# Mus musculus Phyhd1 – Phytanoyl-CoA dioxygenase domain-containing protein 1 [Q9DB26]

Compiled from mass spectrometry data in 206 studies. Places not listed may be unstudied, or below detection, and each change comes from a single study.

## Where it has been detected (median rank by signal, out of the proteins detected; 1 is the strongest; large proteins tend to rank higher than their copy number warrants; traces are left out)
ovary  rank 490 of 7900 (1 study)
microglia  rank 660 of 6100 (8 studies, middle half 460 to 820)
cultured microglia  rank 1300 of 7000 (1 study)
gonadal adipose tissue  rank 1300 of 6400 (1 study)
aorta  rank 1300 of 4600 (2 studies, 840 to 1800)
muscle-tendon junction  rank 1100 of 3400 (1 study)
skin fibroblasts  rank 1400 of 5400 (1 study)
cortical GFP-negative cells  rank 1300 of 3900 (2 studies, 840 to 1800)
liver  rank 1500 of 4800 (81 studies, middle half 1200 to 1700)
soleus muscle  rank 1400 of 4200 (7 studies, 540 to 1900)
spinal cord stem cell cultures  rank 2100 of 7700 (1 study)
heart infarct border zone  rank 1400 of 2900 (1 study)
adipose tissue  rank 2200 of 6500 (1 study)
inhibitory forebrain neurons  rank 1700 of 3800 (1 study)
right ventricle  rank 1900 of 4900 (3 studies, 1600 to 2500)
heart left ventricle  rank 1800 of 4200 (3 studies, 1200 to 1900)
heart  rank 1800 of 4200 (22 studies, middle half 1500 to 2200)
kidney  rank 2100 of 5200 (19 studies, middle half 1700 to 2900)
thoracic aorta  rank 2600 of 7900 (1 study)
left ventricle  rank 2100 of 4800 (5 studies, 520 to 2600)
astrocytes  rank 2500 of 6800 (2 studies, 2000 to 3100)
epididymal white adipose tissue  rank 2200 of 4800 (5 studies, 1300 to 2700)
reprogrammed hepatocytes  rank 2000 of 3800 (1 study)
tendon  rank 2000 of 3600 (1 study)
hepatocytes  rank 2400 of 5300 (4 studies, 1400 to 3700)
immortalized macrophages  rank 2300 of 4900 (1 study)
primary hepatocytes  rank 2400 of 4900 (2 studies, 2300 to 2500)
kidney tubules  rank 2800 of 6100 (2 studies, 2700 to 2800)
small cell lung cancer cells  rank 2700 of 5700 (1 study)
spleen  rank 3200 of 8100 (7 studies, 910 to 5100)
subcutaneous adipose tissue  rank 3300 of 8700 (1 study)
visceral adipose tissue  rank 3400 of 8700 (1 study)
cortico-hippocampal neurons  rank 2300 of 3800 (1 study)
quadriceps muscle  rank 2600 of 4700 (2 studies, 1900 to 3400)
calvarial osteoblasts  rank 2700 of 4800 (1 study)
gastrocnemius muscle  rank 2600 of 4300 (2 studies, 1800 to 3300)
brain endothelial cells  rank 3000 of 5800 (2 studies, 1700 to 4200)
cortex  rank 3200 of 6700 (1 study)
RAW264.7 cells  rank 2800 of 4900 (1 study)
forebrain  rank 3500 of 7600 (1 study)
lung fibroblasts  rank 3500 of 7100 (1 study)
embryonic fibroblasts  rank 3800 of 8300 (4 studies, 3000 to 6100)
subcutaneous white adipose tissue  rank 3400 of 6100 (3 studies, 1600 to 3500)
hippocampus  rank 3900 of 7600 (2 studies, 2500 to 5200)
cerebellum  rank 3500 of 6000 (3 studies, 3100 to 4100)
embryonic stem cells  rank 3800 of 7000 (2 studies, 3700 to 3800)
hypothalamus  rank 3500 of 6200 (4 studies, 1800 to 4800)
diaphragm  rank 3500 of 6100 (1 study)
Hoxb8-derived macrophages  rank 3000 of 4300 (1 study)
pericytes  rank 3200 of 5000 (1 study)
large intestine  rank 4000 of 7300 (1 study)
fibroblasts  rank 4200 of 7900 (1 study)
BV-2 cells  rank 4000 of 7100 (2 studies, 2400 to 5700)
brain  rank 4100 of 7400 (7 studies, 1600 to 5900)
lung  rank 4000 of 7000 (5 studies, 2200 to 5600)
stomach  rank 4200 of 7400 (2 studies, 3400 to 4900)
splenic red pulp macrophages  rank 3900 of 6400 (1 study)
liver sinusoidal endothelial cells  rank 4000 of 6500 (1 study)
bone marrow  rank 4000 of 6200 (1 study)
thalamus  rank 4800 of 8800 (1 study)
mammary xenograft tumor (Homo sapiens with Mus musculus)  rank 4600 of 8100 (1 study)
brown adipose tissue  rank 4600 of 7900 (1 study)
retina  rank 4400 of 6700 (4 studies, 3700 to 5100)
gonadal white adipocytes  rank 4900 of 7600 (1 study)
spinal cord macrophages  rank 5200 of 8400 (1 study)
striatum  rank 5700 of 8800 (1 study)

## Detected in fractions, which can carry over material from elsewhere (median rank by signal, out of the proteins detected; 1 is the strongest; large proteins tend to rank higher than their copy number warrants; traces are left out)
kidney, nuclear extract  rank 1200 of 7200 (1 study)
liver, nuclear extract  rank 1200 of 6500 (1 study)
liver, cytoplasm  rank 1800 of 6600 (1 study)
brain microvessels, microvascular fragments  rank 2200 of 9100 (1 study)

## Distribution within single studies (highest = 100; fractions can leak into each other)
right ventricle 100, left ventricle 80, left atrium 11, right atrium 9
liver 100, kidney 48, brain 26
microglia 100, cultured microglia 37, BV-2 cells 1
liver 100, kidney 73, brain 45
liver 100, kidney 58, gonadal adipose tissue 50, heart 46, down to bone marrow 10

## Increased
secreted proteins in concentrated culture supernatant of mouse 9091 pancreatic cancer cells; trametinib plus nintedanib (3 days) vs untreated: quantified only in 9091 day 3 (n=3)
secreted proteins in concentrated culture supernatant of mouse 9091 pancreatic cancer cells; trametinib plus nintedanib (7 days) vs untreated: quantified only in 9091 day 7 (n=3)
gastrocnemius muscle of adult male mice; muscle-specific Taz knockout vs wild type, both on high-fat control diet: 3.4-fold (n=5)
gastrocnemius muscle of adult male mice; muscle-specific Taz knockout vs wild type, both on high-fat diet with fish oil: 3.1-fold (n=4)
heart tissue of mice; heterozygous Chchd10 mutant knock-in vs wild type: 1.5-fold (n=4)
NP-40 soluble fraction of left ventricles of 14-17 week old mice; Rbm20 R636Q knock-in vs wild type: 1.8-fold (n=6)
pancreas of mice; cerulein-induced acute pancreatitis vs sham: 1.6-fold (n=6)
back skin of adult mice; imiquimod with vehicle gel vs vehicle gel only: 1.9-fold (n=6)
spleen of C57BL/6J mice; 4 weeks vs 1 week of age: 3.6-fold (n=10)
striatum of 30-week-old male mice; PolgA mtDNA mutator vs wild type, both sedentary: 1.5-fold (n=4)

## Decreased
epididymal visceral white adipose tissue of mice; 8 weeks high-fat diet vs 8 weeks regular chow: 33-fold (n=5)
epididymal visceral white adipose tissue of mice; 4 weeks high-fat diet then 4 weeks chow vs 8 weeks regular chow: 16-fold (n=5)
intestinal epithelial cells isolated from the colon of mice; wild-type Citrobacter rodentium infection vs uninfected: 2.7-fold (n=2)
kidney of adult mice; unilateral ureteral obstruction vs sham operation: 2.5-fold (n=5)
liver of C57BL/6N-background mice; Apc/Smad4 intestinal cancer cachexia vs wild-type littermates, females: 1.5-fold (n=2)
liver of C57BL/6N-background mice; Apc/Smad4 intestinal cancer cachexia vs wild-type littermates, males: 1.5-fold (n=2)
liver of male C57BL/6 mice; CCl4 vs olive oil control: 1.3-fold (n=3)
liver of mice; Suox knockout vs wild type: 1.7-fold (n=5)
allograft tumors of mouse melanoma cells grown in C57BL/6 mice; Ndufs4 knockout vs non-targeting control: 1.9-fold (n=4)
CD11b-positive microglia isolated from cerebrum of mice; APP NL-G-F knock-in vs wild type, 6 months old: 1.6-fold (n=3)
CD11b-positive microglia isolated from cerebrum of mice; APP NL-G-F knock-in vs wild type, 12 months old: 1.9-fold (n=3)
right ventricle of mice; Pkp2 conditional knockout vs control: 1.3-fold (n=5)
subcutaneous white adipose tissue of adult male C57BL/6 mice; high-fat diet vs control diet: 1.8-fold (n=6)
visceral white adipose tissue of adult male C57BL/6 mice; high-fat diet in low responders vs control diet: 2.3-fold (n=6)

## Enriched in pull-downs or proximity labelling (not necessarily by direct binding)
benzonase-treated chromatin immunoprecipitates from formaldehyde-crosslinked liver of C57BL/6N mice; PROX1 pull-down vs IgG control, with benzonase: 2.3-fold (n=4)
benzonase-treated chromatin immunoprecipitates from formaldehyde-crosslinked liver of C57BL/6N mice; BMAL1 pull-down vs IgG control, with benzonase: 3.1-fold (n=4)

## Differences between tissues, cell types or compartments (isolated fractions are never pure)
Mus musculus; GFP-positive interneurons vs GFP-negative cells, both from sham mice: quantified only in Sham GFP- (n=6)
Mus musculus; GFP-positive interneurons vs GFP-negative cells, both sham: quantified only in GFP- sham (n=6)
Mus musculus; kidney vs brain: 1.8-fold higher (n=2)
Mus musculus; kidney vs brain: 1.6-fold higher (n=2)
Mus musculus nuclear extract; kidney vs liver, ZT10: 1.9-fold lower (n=3)
heart tissue of mice; left atrium vs left ventricle: 7.1-fold lower (n=3)
Mus musculus; liver vs brain: 3.8-fold higher (n=2)
Mus musculus; liver vs brain: 2.2-fold higher (n=2)
Mus musculus nuclear extract; lung vs liver, ZT7: 3.9-fold lower (n=3)
Mus musculus nuclear extract; lung vs liver, ZT10: 10-fold lower (n=3)
heart tissue of mice; right atrium vs right ventricle: 9.5-fold lower (n=3)